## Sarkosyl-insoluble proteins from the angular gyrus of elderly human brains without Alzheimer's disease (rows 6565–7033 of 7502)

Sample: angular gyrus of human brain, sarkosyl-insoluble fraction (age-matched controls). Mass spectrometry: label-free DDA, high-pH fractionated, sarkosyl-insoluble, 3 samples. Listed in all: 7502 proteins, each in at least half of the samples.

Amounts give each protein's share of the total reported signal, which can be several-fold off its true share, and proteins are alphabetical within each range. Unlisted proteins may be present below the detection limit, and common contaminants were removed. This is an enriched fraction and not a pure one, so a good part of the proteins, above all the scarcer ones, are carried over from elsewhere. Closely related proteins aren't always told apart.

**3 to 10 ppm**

| Gene | Accession | Annotated in |
| --- | --- | --- |
| AAR2 | Q9Y312 |  |
| ABHD17A | Q96GS6 | cell membrane and endosome membrane |
| ACOT2 | P49753 | mitochondrion |
| ACSM1 | Q08AH1 | mitochondrion |
| ACTR6 | Q9GZN1 | cytoplasm and cytoskeleton |
| ADAM15 | Q13444 | endomembrane system and cell junction |
| ADAMTS1 | Q9UHI8 | secreted and extracellular space |
| ADCK5 | Q3MIX3 | membrane |
| ADH4 | P08319 | cytoplasm |
| ADIRF | Q15847 | nucleus |
| ADRA2A | P08913 | cell membrane |
| AFTPH | Q6ULP2 | cytoplasm and perinuclear region |
| AGT | P01019 | secreted |
| AKR1D1 | P51857 | cytoplasm |
| ANKRD36C | Q5JPF3 |  |
| AOX1 | Q06278 | cytoplasm |
| ARAF | P10398 |  |
| ARAP3 | Q8WWN8 | cytoplasm and cytoskeleton |
| ARHGAP22 | Q7Z5H3 | cytoplasm and nucleus |
| ARHGAP27 | Q6ZUM4 | cytoplasm and membrane |
| ARHGAP42 | A6NI28 |  |
| ARHGEF18 | Q6ZSZ5 | cytoplasm and cytoskeleton |
| ARHGEF25 | Q86VW2 | cell membrane and cytoplasm |
| ARL10 | Q8N8L6 |  |
| ARRDC2 | Q8TBH0 |  |
| ASB2 | Q96Q27 | cytoplasm and cytoskeleton |
| ASCC2 | Q9H1I8 | nucleus |
| ASCL2 | Q99929 | nucleus |
| ATP5PF | P18859 | mitochondrion |
| AUP1 | Q9Y679 | endoplasmic reticulum and lipid droplet |
| B3GALT1 | Q9Y5Z6 | Golgi |
| BBX | Q8WY36 | nucleus |
| BCHE | P06276 | secreted |
| BCL9L | Q86UU0 | nucleus |
| BICRAL | Q6AI39 |  |
| BMP5 | P22003 | secreted |
| BNIP1 | Q12981 | endoplasmic reticulum and mitochondrion |
| BOP1 | Q14137 | nucleus and nucleolus |
| BRAT1 | Q6PJG6 | nucleus and cytoplasm |
| BRI3BP | Q8WY22 | mitochondrion |
| BRINP3 | Q76B58 | secreted and mitochondrion |
| BRWD1 | Q9NSI6 | cytoplasm and nucleus |
| BTBD17 | A6NE02 | secreted |
| BTRC | Q9Y297 | cytoplasm and nucleus |
| C16orf89 | Q6UX73 | secreted |
| C16orf96 | A6NNT2 |  |
| C1QTNF5 | Q9BXJ0 | secreted |
| C3orf33 | Q6P1S2 | membrane and secreted |
| CALU | O43852 | endoplasmic reticulum and Golgi |
| CARMIL3 | Q8ND23 | cytoplasm and cell membrane |
| CCDC146 | Q8IYE0 | cytoplasm and cytoskeleton |
| CCDC148 | Q8NFR7 |  |
| CCDC186 | Q7Z3E2 |  |
| CCDC88C | Q9P219 | cytoplasm and cell junction |
| CCN1 | O00622 | secreted |
| CCNT2 | O60583 | cytoplasm and perinuclear region |
| CDC123 | O75794 | cytoplasm |
| CDC23 | Q9UJX2 |  |
| CDH11 | P55287 | cell membrane |
| CDK20 | Q8IZL9 | nucleus and cytoplasm |
| CDK5RAP1 | Q96SZ6 | mitochondrion |
| CDKN1B | P46527 | nucleus and cytoplasm |
| CEP104 | O60308 | cell projection and cilium |
| CEP295 | Q9C0D2 | cytoplasm and cytoskeleton |
| CFDP1 | Q9UEE9 | chromosome and centromere |
| CHD9 | Q3L8U1 | cytoplasm and nucleus |
| CHGA | P10645 | secreted and cytoplasmic vesicle |
| CHKB | Q9Y259 |  |
| CHRDL1 | Q9BU40 | secreted |
| CLCC1 | Q96S66 | endoplasmic reticulum |
| CLCN2 | P51788 | cell membrane and basolateral cell membrane |
| CLEC11A | Q9Y240 | cytoplasm and secreted |
| CNOT9 | Q92600 | nucleus and cytoplasm |
| COG3 | Q96JB2 | Golgi |
| COL11A1 | P12107 | secreted and extracellular space |
| COL21A1 | Q96P44 | secreted and extracellular space |
| COL23A1 | Q86Y22 | cell membrane |
| COL28A1 | Q2UY09 | secreted and extracellular space |
| COL4A3 | Q01955 | secreted and extracellular space |
| COL4A6 | Q14031 | secreted and extracellular space |
| COL5A1 | P20908 | secreted and extracellular space |
| COMMD3 | Q9UBI1 | cytoplasm and nucleus |
| COPS7B | Q9H9Q2 | cytoplasm and nucleus |
| CPSF4 | O95639 | nucleus |
| CRLF3 | Q8IUI8 | cytoplasm |
| CTSZ | Q9UBR2 | lysosome |
| CXorf38 | Q8TB03 |  |
| CYP4F2 | P78329 | microsome membrane and endoplasmic reticulum |
| CYP7B1 | O75881 | endoplasmic reticulum and microsome membrane |
| DAPK3 | O43293 | nucleus and pml body |
| DCAF6 | Q58WW2 | nucleus |
| DCTD | P32321 |  |
| DDX27 | Q96GQ7 | nucleus and nucleolus |
| DDX28 | Q9NUL7 | nucleus and mitochondrion |
| DEGS1 | O15121 | mitochondrion and endoplasmic reticulum |
| DHRS1 | Q96LJ7 | endoplasmic reticulum |
| DHRS3 | O75911 | membrane |
| DISP2 | A7MBM2 | membrane |
| DNAJB11 | Q9UBS4 | endoplasmic reticulum |
| DNASE2 | O00115 | lysosome |
| DPCD | Q9BVM2 |  |
| DPY19L2 | Q6NUT2 | nucleus |
| DPYS | Q14117 |  |
| DTX1 | Q86Y01 | cytoplasm and nucleus |
| DUSP10 | Q9Y6W6 | cytoplasm and nucleus |
| ECE1 | P42892 | cell membrane |
| EFNB1 | P98172 | cell membrane and membrane raft |
| EGFL8 | Q99944 | secreted |
| ELOVL1 | Q9BW60 | endoplasmic reticulum |
| ELOVL4 | Q9GZR5 | endoplasmic reticulum |
| EMC3 | Q9P0I2 | endoplasmic reticulum |
| EMC4 | Q5J8M3 | endoplasmic reticulum |
| EMC6 | Q9BV81 | endoplasmic reticulum |
| EPHA6 | Q9UF33 | membrane |
| FADS3 | Q9Y5Q0 | endoplasmic reticulum |
| FAM167A | Q96KS9 |  |
| FBH1 | Q8NFZ0 | nucleus and chromosome |
| FBP1 | P09467 |  |
| FBXL2 | Q9UKC9 | membrane |
| FBXL8 | Q96CD0 |  |
| FBXO44 | Q9H4M3 |  |
| FBXW2 | Q9UKT8 |  |
| FERMT1 | Q9BQL6 | cytoplasm and cytoskeleton |
| FES | P07332 | cytoplasm and cytosol |
| FEZ1 | Q99689 | cytoplasm and cytoskeleton |
| FGD6 | Q6ZV73 | cytoplasm and cytoskeleton |
| FIBCD1 | Q8N539 | membrane |
| FNDC1 | Q4ZHG4 | secreted |
| FNIP1 | Q8TF40 | lysosome and cytoplasm |
| FOCAD | Q5VW36 | cell junction and focal adhesion |
| FRMPD3 | Q5JV73 |  |
| FUT8 | Q9BYC5 | Golgi |
| FYCO1 | Q9BQS8 | cytoplasmic vesicle and autophagosome |
| GAL3ST4 | Q96RP7 | Golgi |
| GATAD2A | Q86YP4 | nucleus and chromosome |
| GDF11 | O95390 | secreted |
| GLT8D2 | Q9H1C3 | membrane |
| GM2A | P17900 | lysosome |
| GNA15 | P30679 |  |
| GNB3 | P16520 |  |
| GNL3L | Q9NVN8 | nucleus and nucleolus |
| GOLT1B | Q9Y3E0 | Golgi |
| GPT2 | Q8TD30 |  |
| GRIK1 | P39086 | cell membrane and postsynaptic cell membrane |
| GRIN3A | Q8TCU5 | cell membrane and postsynaptic cell membrane |
| GRK4 | P32298 | cytoplasm and cell cortex |
| GTF2B | Q00403 | nucleus and chromosome |
| HDAC3 | O15379 | nucleus and chromosome |
| HDGFL2 | Q7Z4V5 | nucleus and cytoplasm |
| HGF | P14210 |  |
| HK2 | P52789 | mitochondrion and cytoplasm |
| HLA-DRB1 | P01911 | cell membrane and endoplasmic reticulum |
| HPCA | P84074 | cytoplasm and cytosol |
| HPCAL4 | Q9UM19 |  |
| HPR | P00739 | secreted |
| HSD11B1 | P28845 | endoplasmic reticulum |
| HSP90AB4P | Q58FF6 | cytoplasm |
| IGFBP2 | P18065 | secreted |
| IGFBP5 | P24593 | secreted and cytoplasm |
| IGHV1-69-2 | A0A0G2JMI3 | secreted and cell membrane |
| IGHV3-15 | A0A0B4J1V0 | secreted and cell membrane |
| IGHV3-64 | A0A075B6Q5 | secreted and cell membrane |
| IGHV3-66 | A0A0C4DH42 | secreted and cell membrane |
| IGHV3-73 | A0A0B4J1V6 | secreted and cell membrane |
| IGKV1-17 | P01599 | secreted and cell membrane |
| IGKV1D-13 | A0A0B4J2D9 | secreted and cell membrane |
| IGKV2-30 | P06310 | secreted and cell membrane |
| IGKV4-1 | P06312 | secreted and cell membrane |
| IGKV6-21 | A0A0C4DH24 | secreted and cell membrane |
| IGSF10 | Q6WRI0 | secreted |
| INO80 | Q9ULG1 | cytoplasm and nucleus |
| INTS11 | Q5TA45 | nucleus and cytoplasm |
| INTS7 | Q9NVH2 | nucleus and chromosome |
| INTS9 | Q9NV88 | nucleus and cytoplasm |
| ISG15 | P05161 | cytoplasm and secreted |
| ITGA4 | P13612 | membrane |
| JMJD7 | P0C870 | nucleus and cytoplasm |
| KAT6A | Q92794 | nucleus and nucleolus |
| KAZN | Q674X7 | cytoplasm and cytoskeleton |
| KCNB2 | Q92953 | cell membrane and perikaryon |
| KCTD3 | Q9Y597 | cell membrane |
| KCTD6 | Q8NC69 | cytoplasm and myofibril |
| KDM5A | P29375 | nucleus and nucleolus |
| KIAA0753 | Q2KHM9 | cytoplasm and cytoskeleton |
| KIAA2013 | Q8IYS2 | membrane |
| KIF1B | O60333 | cytoplasm and cytoskeleton |
| KLHDC10 | Q6PID8 | nucleus and cytoplasm |
| KLHDC4 | Q8TBB5 |  |
| KPNA4 | O00629 | cytoplasm and nucleus |
| KRT19 | P08727 |  |
| LACC1 | Q8IV20 | cytoplasm and nucleus |
| LAMTOR3 | Q9UHA4 | late endosome membrane |
| LARGE1 | O95461 | Golgi |
| LATS1 | O95835 | cytoplasm and cytoskeleton |
| LCLAT1 | Q6UWP7 | endoplasmic reticulum |
| LDAH | Q9H6V9 | lipid droplet and endoplasmic reticulum |
| LENG8 | Q96PV6 |  |
| LGMN | Q99538 | lysosome |
| LIPA | P38571 | lysosome |
| LIX1 | Q8N485 |  |
| LMCD1 | Q9NZU5 | cytoplasm and nucleus |
| LRP11 | Q86VZ4 | membrane |
| LRRK2 | Q5S007 | cytoplasmic vesicle and perikaryon |
| LURAP1 | Q96LR2 | cytoplasm |
| MANBA | O00462 | lysosome |
| MARCHF11 | A6NNE9 | cytoplasmic vesicle membrane |
| MCM4 | P33991 | nucleus and chromosome |
| MCPH1 | Q8NEM0 | cytoplasm and cytoskeleton |
| MED24 | O75448 | nucleus |
| MEPCE | Q7L2J0 | nucleus |
| MFAP3L | O75121 | cell membrane and nucleus |
| MGA | Q8IWI9 | nucleus |
| MGP | P08493 | secreted |
| MIA3 | Q5JRA6 | endoplasmic reticulum |
| MICALL2 | Q8IY33 | cell membrane and cell junction |
| MIDEAS | Q6PJG2 | nucleus |
| MINDY4 | Q4G0A6 |  |
| MMP28 | Q9H239 | secreted and extracellular space |
| MMRN2 | Q9H8L6 | secreted and extracellular space |
| MPDU1 | O75352 | membrane |
| MPG | P29372 | cytoplasm and mitochondrion |
| MPZ | P25189 | cell membrane and myelin membrane |
| MRC2 | Q9UBG0 | membrane |
| MRE11 | P49959 | nucleus and chromosome |
| MRGPRF | Q96AM1 | cell membrane |
| MRPL38 | Q96DV4 | mitochondrion |
| MRPS15 | P82914 | mitochondrion |
| MTIF3 | Q9H2K0 | mitochondrion |
| MTURN | Q8N3F0 | cytoplasm |
| MYD88 | Q99836 | cytoplasm and nucleus |
| MYO5B | Q9ULV0 | cytoplasm |
| MYO7A | Q13402 | cytoplasm and cell cortex |
| N4BP2L1 | Q5TBK1 |  |
| NAA25 | Q14CX7 | cytoplasm |
| NAALAD2 | Q9Y3Q0 | cell membrane |
| NAB2 | Q15742 | nucleus |
| NAP1L3 | Q99457 | nucleus |
| NDEL1 | Q9GZM8 | cytoplasm and cytoskeleton |
| NDOR1 | Q9UHB4 | cytoplasm and perinuclear region |
| NECAB3 | Q96P71 | Golgi |
| NEK4 | P51957 | cell projection and cilium |
| NELFE | P18615 | nucleus and chromosome |
| NEU3 | Q9UQ49 | cell membrane and membrane |
| NFE2L1 | Q14494 | endoplasmic reticulum and nucleus |
| NFIB | O00712 | nucleus |
| NFIC | P08651 | nucleus |
| NFKB2 | Q00653 | nucleus and cytoplasm |
| NKAP | Q8N5F7 | nucleus |
| NKTR | P30414 | cell membrane |
| NLGN4Y | Q8NFZ3 | cell membrane and postsynaptic density membrane |
| NOB1 | Q9ULX3 | nucleus |
| NPRL2 | Q8WTW4 | lysosome |
| NSUN5 | Q96P11 | nucleus and nucleolus |
| NT5C | Q8TCD5 | cytoplasm |
| NT5DC1 | Q5TFE4 |  |
| NUDT10 | Q8NFP7 | cytoplasm |
| NUP50 | Q9UKX7 | nucleus and nuclear pore complex |
| NXN | Q6DKJ4 | cytoplasm and cytosol |
| NXPH2 | O95156 | secreted |
| OCIAD2 | Q56VL3 | endosome and mitochondrion |
| OSGEP | Q9NPF4 | cytoplasm and nucleus |
| OTUD4 | Q01804 | cytoplasm and nucleus |
| P4HTM | Q9NXG6 | endoplasmic reticulum |
| PAF1 | Q8N7H5 | nucleus |
| PARL | Q9H300 | mitochondrion and nucleus |
| PARP12 | Q9H0J9 | nucleus and Golgi |
| PAXIP1 | Q6ZW49 | nucleus and chromosome |
| PCDHA4 | Q9UN74 | cell membrane |
| PCDHB14 | Q9Y5E9 | cell membrane |
| PCDHB2 | Q9Y5E7 | cell membrane |
| PCDHGA10 | Q9Y5H3 | cell membrane |
| PCDHGB2 | Q9Y5G2 | cell membrane |
| PCF11 | O94913 | nucleus |
| PCSK5 | Q92824 | secreted and endomembrane system |
| PDCD4 | Q53EL6 | nucleus and cytoplasm |
| PDGFD | Q9GZP0 | secreted |
| PEG3 | Q9GZU2 | nucleus and cytoplasm |
| PGAM2 | P15259 |  |
| PGAP4 | Q9BRR3 | Golgi |
| PHF10 | Q8WUB8 | nucleus |
| PHF20 | Q9BVI0 | nucleus |
| PHRF1 | Q9P1Y6 |  |
| PIAS4 | Q8N2W9 | nucleus and pml body |
| PID1 | Q7Z2X4 | cytoplasm |
| PIK3CB | P42338 | cytoplasm and nucleus |
| PLA2G4C | Q9UP65 | cell membrane and endoplasmic reticulum |
| PLB1 | Q6P1J6 | apical cell membrane |
| PLEKHA3 | Q9HB20 | Golgi |
| PLEKHB2 | Q96CS7 | recycling endosome membrane |
| PLP2 | Q04941 | membrane |
| PNMA8B | Q9ULN7 |  |
| POFUT2 | Q9Y2G5 | endoplasmic reticulum and Golgi |
| POLR3D | P05423 | nucleus |
| POM121 | Q96HA1 | nucleus and nuclear pore complex |
| POM121C | A8CG34 | nucleus and nuclear pore complex |
| POMT1 | Q9Y6A1 | endoplasmic reticulum |
| POMT2 | Q9UKY4 | endoplasmic reticulum |
| POP1 | Q99575 | nucleus and nucleolus |
| POP7 | O75817 | nucleus and nucleolus |
| PPP2R5C | Q13362 | nucleus and chromosome |
| PPP4R3A | Q6IN85 | cytoplasm and cytoskeleton |
| PPP6R1 | Q9UPN7 | cytoplasm |
| PRDM11 | Q9NQV5 | nucleus and cytoplasm |
| PRKCZ | Q05513 | cytoplasm and endosome |
| PRKD1 | Q15139 | cytoplasm and cell membrane |
| PRMT2 | P55345 | cytoplasm and nucleus |
| PRTFDC1 | Q9NRG1 |  |
| PRTN3 | P24158 | cytoplasmic granule and secreted |
| PTCD1 | O75127 | mitochondrion |
| PTP4A2 | Q12974 | cell membrane and early endosome |
| PUM3 | Q15397 | nucleus and nucleolus |
| PYGL | P06737 | cytoplasm and cytosol |
| PYM1 | Q9BRP8 | cytoplasm and nucleus |
| RAB11FIP1 | Q6WKZ4 | recycling endosome and cytoplasmic vesicle |
| RAB26 | Q9ULW5 | Golgi and cytoplasmic vesicle |
| RAB3IL1 | Q8TBN0 |  |
| RAB40C | Q96S21 | cell membrane and cytoplasm |
| RAB43 | Q86YS6 | cytoplasmic vesicle and phagosome |
| RAB9B | Q9NP90 | cell membrane and cytoplasmic vesicle |
| RADIL | Q96JH8 |  |
| RASSF7 | Q02833 | cytoplasm and cytoskeleton |
| RBM42 | Q9BTD8 | nucleus and cytoplasm |
| RBM8A | Q9Y5S9 | nucleus and cytoplasm |
| RBMS1 | P29558 | nucleus |
| REEP3 | Q6NUK4 | endoplasmic reticulum |
| RELL1 | Q8IUW5 | cell membrane |
| RHBDF1 | Q96CC6 | endoplasmic reticulum and Golgi |
| RHOJ | Q9H4E5 | cell membrane |
| RHPN2 | Q8IUC4 | cytoplasm and perinuclear region |
| RIMKLA | Q8IXN7 | cytoplasm |
| RINT1 | Q6NUQ1 | cytoplasm and endoplasmic reticulum |
| RIPK2 | O43353 | cytoplasm and cell membrane |
| RMND5A | Q9H871 | nucleus and nucleoplasm |
| RND2 | P52198 | cytoplasmic vesicle and secretory vesicle |
| RNF11 | Q9Y3C5 | early endosome and recycling endosome |
| RNF149 | Q8NC42 | membrane |
| RNF7 | Q9UBF6 | cytoplasm and nucleus |
| RPS27L | Q71UM5 |  |
| RPS28 | P62857 | cytoplasm and cytosol |
| RRAGB | Q5VZM2 | cytoplasm and lysosome |
| RSPO3 | Q9BXY4 | secreted |
| RTTN | Q86VV8 | cytoplasm and cytoskeleton |
| RUNDC1 | Q96C34 |  |
| S100A1 | P23297 | cytoplasm and sarcoplasmic reticulum |
| S100A13 | Q99584 | cytoplasm and secreted |
| SAMD4A | Q9UPU9 | cytoplasm and cell projection |
| SAP18 | O00422 | nucleus and cytoplasm |
| SCAF8 | Q9UPN6 | nucleus |
| SDC3 | O75056 | cell membrane |
| SDC4 | P31431 | membrane and secreted |
| SEC14L3 | Q9UDX4 |  |
| SEC24D | O94855 | cytoplasmic vesicle and copii-coated vesicle membrane |
| SEC61A1 | P61619 | endoplasmic reticulum |
| SEC62 | Q99442 | endoplasmic reticulum |
| SELENOT | P62341 | endoplasmic reticulum |
| SEMA3G | Q9NS98 | secreted |
| SEMA6A | Q9H2E6 | cell membrane |
| SEMA6B | Q9H3T3 | cell membrane |
| SF3B6 | Q9Y3B4 | nucleus |
| SFI1 | A8K8P3 | cytoplasm and cytoskeleton |
| SGK3 | Q96BR1 | cytoplasmic vesicle and early endosome |
| SGTB | Q96EQ0 |  |
| SH3BP5L | Q7L8J4 |  |
| SHARPIN | Q9H0F6 | cytoplasm and cytosol |
| SHISA6 | Q6ZSJ9 | membrane and postsynaptic density |
| SHPRH | Q149N8 |  |
| SHROOM3 | Q8TF72 | cell junction and adherens junction |
| SHROOM4 | Q9ULL8 | cytoplasm and cytoskeleton |
| SKP1 | P63208 |  |
| SLC25A17 | O43808 | cytoplasm and peroxisome |
| SLC25A18 | Q9H1K4 | mitochondrion |
| SLC27A3 | Q5K4L6 | mitochondrion |
| SLC4A7 | Q9Y6M7 | basolateral cell membrane and apical cell membrane |
| SLC6A15 | Q9H2J7 | membrane |
| SLC6A7 | Q99884 | synaptic cell membrane |
| SLC6A8 | P48029 | cell membrane and apical cell membrane |
| SLC6A9 | P48067 | cell membrane |
| SLC7A2 | P52569 | cell membrane |
| SLC9B2 | Q86UD5 | cell membrane and mitochondrion |
| SLCO1A2 | P46721 | cell membrane and basal cell membrane |
| SLFN11 | Q7Z7L1 | nucleus and chromosome |
| SLITRK2 | Q9H156 | membrane and cell membrane |
| SMARCAD1 | Q9H4L7 | nucleus and chromosome |
| SMARCD1 | Q96GM5 | nucleus |
| SNAPIN | O95295 | membrane and cytoplasm |
| SNX13 | Q9Y5W8 | early endosome membrane |
| SNX14 | Q9Y5W7 | lysosome and late endosome membrane |
| SNX24 | Q9Y343 | cytoplasmic vesicle membrane |
| SPECC1L | Q69YQ0 | cytoplasm and cytoskeleton |
| SPOCK1 | Q08629 | secreted and extracellular space |
| SPOCK2 | Q92563 | secreted and extracellular space |
| SPOUT1 | Q5T280 | cytoplasm and cytoskeleton |
| SRBD1 | Q8N5C6 |  |
| SREBF2 | Q12772 | endoplasmic reticulum and Golgi |
| SRSF12 | Q8WXF0 | nucleus |
| STARD3 | Q14849 | late endosome membrane |
| STAT5A | P42229 | cytoplasm and nucleus |
| SULT1A3 | P0DMM9 | cytoplasm |
| SYNGR2 | O43760 | cytoplasmic vesicle membrane and cytoplasmic vesicle |
| SYT14 | Q8NB59 | membrane |
| TACC2 | O95359 | cytoplasm and nucleus |
| TAF11L14 | A0A1W2PPL8 |  |
| TANGO2 | Q6ICL3 | cytoplasm and mitochondrion |
| TANGO6 | Q9C0B7 | membrane |
| TBL3 | Q12788 | nucleus and nucleolus |
| TCAIM | Q8N3R3 | mitochondrion |
| TCEAL5 | Q5H9L2 | nucleus |
| TDP1 | Q9NUW8 | nucleus and cytoplasm |
| TESPA1 | A2RU30 | cytoplasm and endoplasmic reticulum |
| TEX10 | Q9NXF1 | nucleus and nucleoplasm |
| TEX13C | A0A0J9YWL9 |  |
| TGFBR3 | Q03167 | cell membrane and secreted |
| THNSL2 | Q86YJ6 | secreted |
| TIMM10B | Q9Y5J6 | mitochondrion |
| TLE3 | Q04726 | nucleus |
| TMEM178B | H3BS89 | membrane |
| TMEM97 | Q5BJF2 | rough endoplasmic reticulum membrane and nucleus |
| TMSB4X | P62328 | cytoplasm and cytoskeleton |
| TPSB2 | P20231 | secreted |
| TRAPPC5 | Q8IUR0 | Golgi and endoplasmic reticulum |
| TRIL | Q7L0X0 | membrane |
| TRIM22 | Q8IYM9 | cytoplasm and nucleus |
| TRIM38 | O00635 | cytoplasm |
| TRIM4 | Q9C037 | cytoplasm |
| TRIM54 | Q9BYV2 | cytoplasm and cytoskeleton |
| TRMT2B | Q96GJ1 | mitochondrion |
| TRMT61A | Q96FX7 | nucleus |
| TRPM2 | O94759 | cell membrane and perikaryon |
| TSR1 | Q2NL82 | nucleus and nucleolus |
| TSSC4 | Q9Y5U2 | nucleus and cytoplasm |
| TTC1 | Q99614 |  |
| TTLL7 | Q6ZT98 | cell projection and cilium |
| TUBB1 | Q9H4B7 | cytoplasm and cytoskeleton |
| TXNDC11 | Q6PKC3 | endoplasmic reticulum |
| TYSND1 | Q2T9J0 | peroxisome |
| UBAC1 | Q9BSL1 | cytoplasm |
| UBE2I | P63279 | nucleus and cytoplasm |
| UBQLN1 | Q9UMX0 | cytoplasm and nucleus |
| UBR5 | O95071 | nucleus and cytoplasm |
| USF2 | Q15853 | nucleus |
| USP27X | A6NNY8 | cytoplasm and cytosol |
| UTP14A | Q9BVJ6 | nucleus and nucleolus |
| VAMP3 | Q15836 | early endosome membrane and recycling endosome membrane |
| VCAM1 | P19320 | cell membrane and secreted |
| VRK2 | Q86Y07 | cytoplasm and endoplasmic reticulum |
| VWC2 | Q2TAL6 | secreted and extracellular space |
| WASF2 | Q9Y6W5 | cytoplasm and cytoskeleton |
| WDR43 | Q15061 | nucleus and nucleolus |
| WDR74 | Q6RFH5 | nucleus and nucleolus |
| WNT6 | Q9Y6F9 | secreted and extracellular space |
| XXYLT1 | Q8NBI6 | endoplasmic reticulum |
| XYLB | O75191 |  |
| YIPF4 | Q9BSR8 | Golgi |
| ZBTB18 | Q99592 | nucleus |
| ZC3H3 | Q8IXZ2 | nucleus |
| ZC3H4 | Q9UPT8 | chromosome |
| ZC3HAV1L | Q96H79 |  |
| ZC3HC1 | Q86WB0 | nucleus |
| ZCCHC24 | Q8N2G6 |  |
| ZFP36L1 | Q07352 | nucleus and cytoplasm |
| ZFYVE26 | Q68DK2 | cytoplasm and cytoskeleton |
| ZHX2 | Q9Y6X8 | nucleus |
| ZMAT4 | Q9H898 | nucleus |
| ZNF347 | Q96SE7 | nucleus |
| ZNF45 | Q02386 | nucleus |
| ZNF521 | Q96K83 | nucleus |
| ZNF532 | Q9HCE3 | nucleus |
| ZRANB1 | Q9UGI0 | cytoplasm and nucleus |
| ZW10 | O43264 | cytoplasm and endoplasmic reticulum |